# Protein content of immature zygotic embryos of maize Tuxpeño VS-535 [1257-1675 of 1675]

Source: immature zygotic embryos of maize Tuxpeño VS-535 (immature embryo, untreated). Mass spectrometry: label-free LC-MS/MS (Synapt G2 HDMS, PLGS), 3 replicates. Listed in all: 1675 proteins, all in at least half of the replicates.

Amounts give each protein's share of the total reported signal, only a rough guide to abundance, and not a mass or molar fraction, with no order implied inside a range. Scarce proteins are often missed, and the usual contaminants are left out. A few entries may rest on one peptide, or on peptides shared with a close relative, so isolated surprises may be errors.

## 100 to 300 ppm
• A0A1X7YHV0 Malic enzyme
• ACT2_1 Actin-2
• At1g01540_3 Putative serine/threonine-protein kinase
• B4FB39 S10_plectin domain-containing protein
• B4FF57 T-complex protein 1 subunit zeta 1
• B4FI68 Growth-regulating factor
• B4FMG7 Actin-7
• B4FRW7 Ribosomal_L7Ae domain-containing protein
• B4FT85 Isochorismate synthase 1
• B4G1H6 3-oxoacyl-[acyl-carrier-protein] reductase
• B6STP1 Stress responsive protein
• B6T1W9 60S ribosomal protein L12
• B6T8E7 40S ribosomal protein S10
• B6T8R3 40S ribosomal protein S10
• B6TC12 USP family protein
• B6TC62 S-(hydroxymethyl)glutathione dehydrogenase
• B6TCJ1 Mitochondrial prohibitin complex protein 2
• B6U118 T-complex protein 1 subunit zeta
• B8A0M7 PKS_KS domain-containing protein
• BAS1_1 2-Cys peroxiredoxin BAS1_ chloroplastic
• C0P313 S10_plectin domain-containing protein
• C0PEJ8 Heat shock 70 kDa protein 14
• C0PGP5 Tubulin domain-containing protein
• C4IZK9 Phosphoenolpyruvate carboxylase
• C4J892 Tubulin domain-containing protein
• C4JBC5 Histone domain-containing protein
• CCT6A T-complex protein 1 subunit zeta 1
• CYP72A14_5 Cytochrome P450 72A14
• FDH Alcohol dehydrogenase class-3
• GF14A_4 14-3-3-like protein GF14-A
• GlxI Lactoylglutathione lyase
• HSP70-15_1 Heat shock protein 15
• LOC100191224 Proteasome subunit alpha type
• LOC100191848 Ras-related protein RABD2c
• LOC100193477 T-complex protein 1 subunit zeta
• LOC100217217 2-Cys peroxiredoxin BAS1 chloroplastic
• LOC100272259 Chaperonin CPN60-like 2 mitochondrial
• LOC100272988 T-complex protein 1 subunit epsilon
• LOC100273382 Ras-related protein ARA-3
• LOC100280237 Ribonuclease
• LOC100283380 Elongation factor 1-delta 1
• LOC100284305 ADP_ATP carrier protein
• LOC103641592 Double Clp-N motif-containing P-loop nucleoside triphosphate hydrolase superfamily protein
• LOC606466 Pyruvate kinase
• mbd105 Brain acid soluble protein 1
• MBD10_0 Methyl-CpG-binding domain-containing protein 10
• NADP-ME Malic enzyme
• O82578 Methionine synthase
• Os02g0718900_0 ADP_ATP carrier protein_ mitochondrial
• Os08g0548900_1 Proteasome subunit alpha type
• PAD1 Proteasome subunit alpha type
• PAD1_0 Proteasome subunit alpha type
• PFPalpha Pyrophosphate--fructose 6-phosphate 1-phosphotransferase subunit alpha
• pif1_46 ATP-dependent DNA helicase
• PKP2 Pyruvate kinase
• Q5SBI2 H(+)-transporting two-sector ATPase
• Q8W531 S-adenosylmethionine synthase
• Q94IQ9 Putative methyl-binding domain protein MBD105
• RIC1_3 Ras-related protein RIC1
• RPL5A_1 60S ribosomal protein L5-1
• RPS10-2_3 40S ribosomal protein S10-2
• RUBA_1 RuBisCO large subunit-binding protein subunit alpha_ chloroplastic
• SAR1A_1 GTP-binding protein SAR1A
• SODA.4 Superoxide dismutase [Mn] 3.1, mitochondrial
• TUBB1_2 Tubulin beta-1 chain
• TUBB3_0 Tubulin beta chain
• vdac1a Voltage-dependent anion channel protein 1a
• ZEAMMB73_Zm00001d003672 40S ribosomal protein S10-1
• ZEAMMB73_Zm00001d003968 Fructose-bisphosphate aldolase 3 chloroplastic
• ZEAMMB73_Zm00001d007192 T-complex protein 1 subunit zeta
• ZEAMMB73_Zm00001d009211 GTP-binding protein SAR1A
• ZEAMMB73_Zm00001d009617 Protein SUPPRESSOR OF PHYA-105 1
• ZEAMMB73_Zm00001d009950 Heat shock 70 kDa protein 14
• ZEAMMB73_Zm00001d010431 Elongation factor 1-beta
• ZEAMMB73_Zm00001d010672 Metacaspase type II
• ZEAMMB73_Zm00001d017567 Chaperonin 60 subunit beta 2 chloroplastic
• ZEAMMB73_Zm00001d018694 T-complex protein 1 subunit epsilon
• ZEAMMB73_Zm00001d021789 SH3 domain-containing protein
• ZEAMMB73_Zm00001d022616 Acyl carrier protein
• ZEAMMB73_Zm00001d025273 Double Clp-N motif-containing P-loop nucleoside triphosphate hydrolase superfamily protein
• ZEAMMB73_Zm00001d025413 40S ribosomal protein S10-1
• ZEAMMB73_Zm00001d025591 60S ribosomal protein L6
• ZEAMMB73_Zm00001d026691 DDB1-and CUL4-associated factor homolog 1
• ZEAMMB73_Zm00001d027468 ADPATP carrier protein 3 mitochondrial
• ZEAMMB73_Zm00001d028395 Fructose-bisphosphate aldolase 3 chloroplastic
• ZEAMMB73_Zm00001d032742 Aspartic proteinase A1
• ZEAMMB73_Zm00001d034790 40S ribosomal protein S4
• ZEAMMB73_Zm00001d035621 Aspartic proteinase A1
• ZEAMMB73_Zm00001d035902 60S ribosomal protein L9
• ZEAMMB73_Zm00001d036301 Pre-mRNA-processing-splicing factor 8A
• ZEAMMB73_Zm00001d037108 3-oxoacyl-[acyl-carrier-protein] synthase
• ZEAMMB73_Zm00001d039143 Actin-7
• ZEAMMB73_Zm00001d041290 Methyl binding domain105
• ZEAMMB73_Zm00001d043986 Pyruvate kinase
• ZEAMMB73_Zm00001d045364 40S ribosomal protein S8
• ZEAMMB73_Zm00001d048535 Myosin heavy chain-related protein
• ZEAMMB73_Zm00001d050606 Ribonuclease
• ZEAMMB73_Zm00001d050716 Alkaline/neutral invertase CINV2
• ZEAMMB73_Zm00001d050920 60S ribosomal protein L6
• ZEAMMB73_Zm00001d051129 Succinate--CoA ligase
• Zm00014a_002977 Ribonuclease
• Zm00014a_013674 Phosphoglycerate kinase
• Zm00014a_014906 Superoxide dismutase
• Zm00014a_016057 Triosephosphate isomerase_ cytosolic
• Zm00014a_028221 Protein SUPPRESSOR OF PHYA-105 1
• Zm00014a_029926 Malic enzyme
• Zm00014a_031649 DEAD-box ATP-dependent RNA helicase 2
• Zm00014a_035960 Usp domain-containing protein
• Zm00014a_036077 Succinate--CoA ligase
• Zm00014a_038248 T-complex protein 1 subunit epsilon
• Zm00014a_040739 Transketolase_ chloroplastic
• Zm00014a_041564 Elongation factor 1-delta 1

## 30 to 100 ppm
• ABCG11_4 ABC transporter G family member 11
• ACLB-2_0 ATP-citrate synthase beta chain protein 2
• ACLB-2_1 ATP-citrate synthase beta chain protein 2
• AKHSDH2 Bifunctional aspartokinase/homoserine dehydrogenase 2, chloroplastic
• AL7A1_0 Aldehyde dehydrogenase family 7 member A1
• ALAAT2_4 Alanine aminotransferase 2_ mitochondrial
• ALDH7 Aldehyde dehydrogenase family 7
• Ann6 Annexin
• ASP5 Aspartate aminotransferase_ chloroplastic
• At3g26720 Alpha-mannosidase
• ATPC_0 ATP synthase subunit gamma_ mitochondrial
• B4FFJ8 Proteasome endopeptidase complex
• B4FG03 Alanine aminotransferase 2 mitochondrial
• B4FH47 Usp domain-containing protein
• B4FJ48 40S ribosomal protein S14
• B4FKJ9 Proteasome endopeptidase complex
• B4FMM3 Uncharacterized protein
• B4FN97 Isocitrate dehydrogenase
• B4FP43 2-oxoacid_dh domain-containing protein
• B4FP73 Transaldolase
• B6SJN5 Dihydrolipoyllysine-residue succinyltransferase component of 2-oxoglutarate dehydrogenase complex
• B6T206 Proteasome subunit alpha type
• B6T305 Oleosin
• B6T706 Aspartic proteinase oryzasin-1
• B6T8L0 40S ribosomal protein S9
• B6T8M9 Mitochondrial prohibitin complex protein 2
• B6T9J4 Aspartate aminotransferase
• B6TAE5 Citrate synthase
• B6TB11 Aldehyde dehydrogenase family 7 member A1
• B6TDH1 DAG protein
• B6TFC2 Selenium-binding protein
• B6TIY7 Proteasome subunit alpha type
• B6TLX3 Uncharacterized protein
• B6TMT0 Uncharacterized protein
• B6TQN7 60S acidic ribosomal protein P1
• B6TUA2 Acetyltransferase component of pyruvate dehydrogenase complex
• B6TXL9 Pyruvate decarboxylase isozyme 1
• B6TXS9 ATP synthase subunit gamma
• B6U124 Succinate dehydrogenase [ubiquinone] flavoprotein subunit_ mitochondrial
• B6U4D6 Phenylalanine ammonia-lyase
• B6U951 14_3_3 domain-containing protein
• B6UGS3 Oleosin
• B6UH77 Histone H3
• B6UHC8 40S ribosomal protein S14
• B6UIR3 UDP-glucuronic acid decarboxylase 1
• B7ZX17 Chaperonin CPN60-2, mitochondrial
• B7ZXK5 Methanethiol oxidase
• B8A0M0 2-oxoacid_dh domain-containing protein
• B8A2Z0 pyruvate decarboxylase
• B8A362 Chaperone protein dnaJ 3
• BIPE3_4 Luminal-binding protein 3
• BX6_1 DIBOA-glucoside dioxygenase BX6
• C0HIN7 ATP citrate synthase
• C0HIV2 SHMT domain-containing protein
• C0PMA1 Ribosomal_L2 domain-containing protein
• C4J906 PfkB domain-containing protein
• C4J9H8 pyruvate decarboxylase
• C5IHC5 Truncated cytosolic orthophosphate dikinase
• C5IHE5 Cytosolic orthophosphate dikinase
• C5IHE6 Cytosolic orthophosphate dikinase
• C5IHE9 Cytosolic orthophosphate dikinase
• C5IHF0 Cytosolic orthophosphate dikinase
• C9009 Putative alanine aminotransferase
• CCT3_1 T-complex protein 1 subunit gamma
• CDC48D_0 Cell division control protein 48 D
• CICDH_3 Isocitrate dehydrogenase
• CSLC1_0 Putative xyloglucan glycosyltransferase 1
• D2IPM5 Eukaryotic translation initiation factor 6
• DNAJ1_9 DnaJ
• E5G4A1 ADP-glucose pyrophosphorylase embryo large subunit
• E5G4D5 ADP-glucose pyrophosphorylase embryo large subunit
• EF1 Elongation factor 1-alpha
• EIF6 Eukaryotic translation initiation factor 6
• EIF6-2_1 Eukaryotic translation initiation factor 6
• FBA3_1 Fructose-bisphosphate aldolase 3_ chloroplastic
• G6PGH1_1 6-phosphogluconate dehydrogenase_ decarboxylating
• GF14A_2 14-3-3-like protein GF14-A
• LOC100191154 Proteasome subunit alpha type
• LOC100191862 dTDP-glucose dehydratase homolog csu219
• LOC100192900 Dihydrolipoamide acetyltransferase component of pyruvate dehydrogenase complex
• LOC100192989 Ras-related protein ARA-3
• LOC100193447 UDP-glucuronic acid decarboxylase 5
• LOC100194265 40S ribosomal protein S16
• LOC100216896 40S ribosomal protein S14
• LOC100217128 Isocitrate dehydrogenase
• LOC100272371 Isocitrate dehydrogenase
• LOC100272483 DUF642 domain-containing protein
• LOC100273222 Ras-related protein ARA-3
• LOC100274483 Dihydrolipoamide acetyltransferase component of pyruvate dehydrogenase complex
• LOC100279573 Citrate synthase
• LOC100279736 GTP-binding protein SAR1A
• LOC100279930 Succinate dehydrogenase [ubiquinone] flavoprotein subunit_ mitochondrial
• LOC100280324 Succinate dehydrogenase [ubiquinone] flavoprotein subunit_ mitochondrial
• LOC100280631 SERPIN domain-containing protein
• LOC100282352 USP family protein
• LOC100282862 40S ribosomal protein S9
• LOC100282986 Multiple organellar RNA editing factor 8 chloroplastic/mitochondrial
• LOC100283325 60S ribosomal protein L9
• LOC100283693 Legumin-like protein
• LOC100284269 Dihydrolipoyllysine-residue succinyltransferase component of 2-oxoglutarate dehydrogenase complex
• LOC100284598 Malic enzyme
• LOC100284826 Succinate--CoA ligase
• LOC100284862 Putative elongation factor 1-gamma 2
• LOC100285406 65-kDa microtubule-associated protein 1
• LOC100285497 UDP-glucose 6-dehydrogenase
• LOC100286294 40S ribosomal protein S14
• LOC100304167 Acyl carrier protein
• LOC100383416 Chaperone protein ClpC1 chloroplastic
• LOC100384739 Putative nucleolar protein 5-1
• LOC100384793 Alanine aminotransferase9
• LOC100502497 Ras-related protein RABE1c
• LOC103631647 60S ribosomal protein L5-1
• LOC103634611 23-bisphosphoglycerate-independent phosphoglycerate mutase 1
• LOC103635349 Protein SUPPRESSOR OF PHYA-105 1
• LOC103638321 65-kDa microtubule-associated protein 1
• LOC103639139 Putative nucleolar protein 5-1
• LOC103642154 MAP3K epsilon protein kinase 1
• LOC103645794 SKP1-like protein 4
• LOC103646212 Adenosine kinase 2
• LOC103649953 Importin subunit alpha
• LOC103654781 T-complex protein 1 subunit gamma
• LOC541700 6-phosphogluconate dehydrogenase_ decarboxylating
• LOC541795 Voltage-dependent anion channel protein1b
• LOC542217 Alpha-mannosidase
• LOC542263 Oleosin
• LOC542719 60S acidic ribosomal protein P1
• M3KE1_4 MAP3K epsilon protein kinase 1
• MAOX_2 Malic enzyme
• me Malic enzyme
• ME6_3 NADP-dependent malic enzyme_ chloroplastic
• ME6_6 NADP-dependent malic enzyme_ chloroplastic
• MOD1 NADP-dependent malic enzyme, chloroplastic
• MPP_3 Mitochondrial-processing peptidase subunit alpha
• MTHR1_0 Methylenetetrahydrofolate reductase
• NDPK1 Nucleoside diphosphate kinase
• O81239 Putative 6-phosphogluconate dehydrogenase
• OLE16 Oleosin Zm-I
• Os02g0621700_1 Succinate--CoA ligase
• Os08g0548900_0 Proteasome subunit alpha type
• P19950 Small ribosomal subunit protein uS11z
• P19951 Small ribosomal subunit protein uS11y
• paa Proteasome subunit alpha type
• PAA1_2 Proteasome subunit alpha type
• PAD1_1 Proteasome endopeptidase complex
• PAF1_0 Proteasome subunit alpha type
• PAP1_1 Putative inactive purple acid phosphatase 1
• pdc2 Pyruvate decarboxylase
• pdh2 6-phosphogluconate dehydrogenase_ decarboxylating
• PFK3_4 ATP-dependent 6-phosphofructokinase 3
• PFP-ALPHA_5 Pyrophosphate--fructose 6-phosphate 1-phosphotransferase subunit alpha
• PMGI_2 2_3-bisphosphoglycerate-independent phosphoglycerate mutase
• PRO4 Profilin-4
• PRO5 Profilin-5
• PRR1_0 Two-component response regulator-like PRR1
• Q0GH81 p5cs
• Q43273 Superoxide dismutase
• Q43864 Annexin
• Q5G1U0 Malic enzyme
• Q9SBJ2 6-phosphogluconate dehydrogenase isoenzyme A
• Q9SBJ3 6-phosphogluconate dehydrogenase isoenzyme A
• Q9SE94 Methylenetetrahydrofolate reductase (NADH) 1
• RPL5A_0 60S ribosomal protein L5-1
• RPL9_3 60S ribosomal protein L9
• RPP1A Large ribosomal subunit protein P1
• RPP1A_0 60S acidic ribosomal protein P1
• RPS16A_1 40S ribosomal protein S16
• RPS16A_3 40S ribosomal protein S16
• RPS4_0 40S ribosomal protein S4
• RPS4_28 40S ribosomal protein S4
• RPS4_47 40S ribosomal protein S4
• RPS4_6 40S ribosomal protein S4
• RPS9C_0 40S ribosomal protein S9-2
• RPT4B_0 26S protease regulatory subunit S10B B
• S5TM29 Phosphoglycerate mutase
• SAR1A_0 GTP-binding protein SAR1A
• SBP1_1 Selenium-binding protein 1
• SHM4_5 Serine hydroxymethyltransferase
• SODA.2 Superoxide dismutase [Mn] 3.3, mitochondrial
• SYD_0 Chromatin structure-remodeling complex protein SYD
• TS1_3 Threonine synthase 1_ chloroplastic
• UGD2 UDP-glucose 6-dehydrogenase
• UGP2_4 UTP--glucose-1-phosphate uridylyltransferase 2
• ULP1B_13 ATP-dependent DNA helicase
• UXS6_1 UDP-glucuronic acid decarboxylase 6
• UXS6_2 UDP-glucuronic acid decarboxylase 6
• UXS6_3 UDP-glucuronic acid decarboxylase 6
• vdac1b Voltage-dependent anion channel protein 1b
• vdac2 Outer mitochondrial membrane protein porin
• VDAC2_0 Mitochondrial outer membrane protein porin 2
• Z214A02.25 40S ribosomal protein S8
• ZEAMMB73_Zm00001d001917 SKP1-like protein 4
• ZEAMMB73_Zm00001d003017 Adenosine kinase 2
• ZEAMMB73_Zm00001d003894 Double Clp-N motif-containing P-loop nucleoside triphosphate hydrolase superfamily protein
• ZEAMMB73_Zm00001d003923 Dihydrolipoyllysine-residue succinyltransferase component of 2-oxoglutarate dehydrogenase complex
• ZEAMMB73_Zm00001d003983 Aldehyde dehydrogenase family 7 member B4
• ZEAMMB73_Zm00001d004105 40S ribosomal protein S4-3
• ZEAMMB73_Zm00001d004646 Adenosylhomocysteinase 1
• ZEAMMB73_Zm00001d005535 Homoserine dehydrogenase
• ZEAMMB73_Zm00001d005818 Aldehyde dehydrogenase family 7 member B4
• ZEAMMB73_Zm00001d006235 Proteasome subunit alpha type
• ZEAMMB73_Zm00001d006820 UDP-arabinopyranose mutase 3
• ZEAMMB73_Zm00001d007234 Ascorbate peroxidase2
• ZEAMMB73_Zm00001d007383 Alpha-mannosidase
• ZEAMMB73_Zm00001d009593 Tubulin domain-containing protein
• ZEAMMB73_Zm00001d009887 Elongation factor 1-alpha 2
• ZEAMMB73_Zm00001d009990 Superoxide dismutase
• ZEAMMB73_Zm00001d010358 Malic enzyme
• ZEAMMB73_Zm00001d010470 E3 ubiquitin-protein ligase KEG
• ZEAMMB73_Zm00001d010801 Sucrose synthase 3
• ZEAMMB73_Zm00001d011125 Putative USP family protein
• ZEAMMB73_Zm00001d012683 UDP-arabinopyranose mutase 3
• ZEAMMB73_Zm00001d012764 Malic enzyme
• ZEAMMB73_Zm00001d013669 Chaperone protein dnaJ 3
• ZEAMMB73_Zm00001d013737 Serpin-Z1
• ZEAMMB73_Zm00001d014000 Putative UDP-arabinopyranose mutase 5
• ZEAMMB73_Zm00001d015427 V-type proton ATPase catalytic subunit A
• ZEAMMB73_Zm00001d015715 DUF642 domain-containing protein
• ZEAMMB73_Zm00001d015856 Citrate synthase
• ZEAMMB73_Zm00001d017258 Succinate--CoA ligase
• ZEAMMB73_Zm00001d018090 Annexin
• ZEAMMB73_Zm00001d018386 Aspartate aminotransferase chloroplastic
• ZEAMMB73_Zm00001d018953 Heat shock 70 kDa protein 14
• ZEAMMB73_Zm00001d018975 Heat shock 70 kDa protein 14
• ZEAMMB73_Zm00001d019693 40S ribosomal protein S4-3
• ZEAMMB73_Zm00001d021660 ATP-dependent DNA helicase
• ZEAMMB73_Zm00001d021767 ATP-dependent DNA helicase
• ZEAMMB73_Zm00001d022591 Phospholipid:diacylglycerol acyltransferase 1
• ZEAMMB73_Zm00001d022629 Proteasome subunit alpha type
• ZEAMMB73_Zm00001d025258 Dihydrolipoyllysine-residue succinyltransferase component of 2-oxoglutarate dehydrogenase complex
• ZEAMMB73_Zm00001d026511 MAP3K epsilon protein kinase 1
• ZEAMMB73_Zm00001d027512 60S ribosomal protein L5-1
• ZEAMMB73_Zm00001d027591 Uncharacterized protein
• ZEAMMB73_Zm00001d027896 Proteasome subunit alpha type
• ZEAMMB73_Zm00001d029144 Putative nucleolar protein 5-1
• ZEAMMB73_Zm00001d029769 ADP-ribosylation factor 2
• ZEAMMB73_Zm00001d029927 Uncharacterized protein
• ZEAMMB73_Zm00001d030183 40S ribosomal protein S4-3
• ZEAMMB73_Zm00001d030402 40S ribosomal protein S4-3
• ZEAMMB73_Zm00001d030591 Enoyl-[acyl-carrier-protein] reductase
• ZEAMMB73_Zm00001d030859 Serine hydroxymethyltransferase
• ZEAMMB73_Zm00001d031839 UDP-glucuronic acid decarboxylase 5
• ZEAMMB73_Zm00001d034602 Methylenetetrahydrofolate reductase
• ZEAMMB73_Zm00001d035925 6-phosphogluconate dehydrogenase_ decarboxylating
• ZEAMMB73_Zm00001d037346 Chromatin structure-remodeling complex protein SYD
• ZEAMMB73_Zm00001d037413 65-kDa microtubule-associated protein 1
• ZEAMMB73_Zm00001d037573 USP family protein
• ZEAMMB73_Zm00001d037693 Malic enzyme
• ZEAMMB73_Zm00001d037859 Superoxide dismutase
• ZEAMMB73_Zm00001d037876 Putative ribosomal protein S4 (RPS4A) family protein
• ZEAMMB73_Zm00001d038045 Aspartic proteinase A1
• ZEAMMB73_Zm00001d038776 Putative mitochondrial-processing peptidase subunit alpha-2 chloroplastic/mitochondrial
• ZEAMMB73_Zm00001d038806 Chaperone protein ClpB1
• ZEAMMB73_Zm00001d039079 Isocitrate dehydrogenase2
• ZEAMMB73_Zm00001d039239 Phospholipid:diacylglycerol acyltransferase 1
• ZEAMMB73_Zm00001d039777 Cell number regulator 8
• ZEAMMB73_Zm00001d039940 Helicase protein MOM1
• ZEAMMB73_Zm00001d042088 Uridine 5'-monophosphate synthase
• ZEAMMB73_Zm00001d042367 Selenium-binding protein 3
• ZEAMMB73_Zm00001d042552 40S ribosomal protein S8-1
• ZEAMMB73_Zm00001d042696 ATP synthase subunit beta, mitochondrial
• ZEAMMB73_Zm00001d042870 Phospholipid:diacylglycerol acyltransferase 1
• ZEAMMB73_Zm00001d043335 Branched-chain-amino-acid aminotransferase 5 chloroplastic
• ZEAMMB73_Zm00001d045293 Aspartic proteinase A1
• ZEAMMB73_Zm00001d045864 65-kDa microtubule-associated protein 1
• ZEAMMB73_Zm00001d045919 Pyrophosphate--fructose 6-phosphate 1-phosphotransferase subunit alpha 2
• ZEAMMB73_Zm00001d046583 40S ribosomal protein S14
• ZEAMMB73_Zm00001d046962 Transketolase-1 chloroplastic
• ZEAMMB73_Zm00001d047481 Putative nucleolar protein 5-1
• ZEAMMB73_Zm00001d047494 AAA-type ATPase family protein
• ZEAMMB73_Zm00001d047778 ADP-ribosylation factor 2
• ZEAMMB73_Zm00001d048091 ATP synthase subunit gamma
• ZEAMMB73_Zm00001d048452 Uncharacterized protein
• ZEAMMB73_Zm00001d048510 Zinc finger CCCH domain-containing protein 19
• ZEAMMB73_Zm00001d050009 40S ribosomal protein S4-3
• ZEAMMB73_Zm00001d052882 Putative TCP-1/cpn60 chaperonin family protein
• ZEAMMB73_Zm00001d053217 Proteasome subunit alpha type
• ZEAMMB73_Zm00001d053553 T-complex protein 1 subunit gamma
• ZEAMMB73_Zm00001d053576 Putative elongation factor 1-gamma 2
• ZEAMMB73_Zm00001d053580 Acetyltransferase component of pyruvate dehydrogenase complex
• ZEAMMB73_Zm00001d054084 60S ribosomal protein L9-1
• Zm00014a_000193 Citrate synthase
• Zm00014a_000222 Putative nucleolar protein 5-2
• Zm00014a_001968 Uncharacterized protein
• Zm00014a_004513 ACT domain-containing protein
• Zm00014a_007327 65-kDa microtubule-associated protein 1
• Zm00014a_009749 Structural maintenance of chromosomes protein 3
• Zm00014a_011080 Usp domain-containing protein
• Zm00014a_011832 Acetyltransferase component of pyruvate dehydrogenase complex
• Zm00014a_013852 Multiple organellar RNA editing factor 8_ chloroplastic/mitochondrial
• Zm00014a_014072 WD-40 repeat-containing protein MSI4
• Zm00014a_020446 65-kDa microtubule-associated protein 1
• Zm00014a_024933 Serpin-ZXA
• Zm00014a_025137 Aspartic proteinase oryzasin-1
• Zm00014a_026765 Dihydrolipoamide acetyltransferase component of pyruvate dehydrogenase complex
• Zm00014a_029755 Adenosine kinase 2
• Zm00014a_031481 Pyruvate decarboxylase 1
• Zm00014a_032533 Lipoyl-binding domain-containing protein
• Zm00014a_035651 Inositol-3-phosphate synthase
• Zm00014a_037642 Dihydrolipoamide acetyltransferase component of pyruvate dehydrogenase complex
• Zm00014a_041467 Malic enzyme
• Zm00014a_043292 Lipoyl-binding domain-containing protein
• Zm00014a_043832 F-box domain-containing protein

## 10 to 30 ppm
• LOC100282831 Benzoxazinone synthesis13
• LOC103627200 Serine/threonine-protein kinase PBS1
• PBS1_4 Serine/threonine-protein kinase PBS1
• ZEAMMB73_Zm00001d007718 Benzoxazinone synthesis13
• Zm00014a_025591 Uncharacterized protein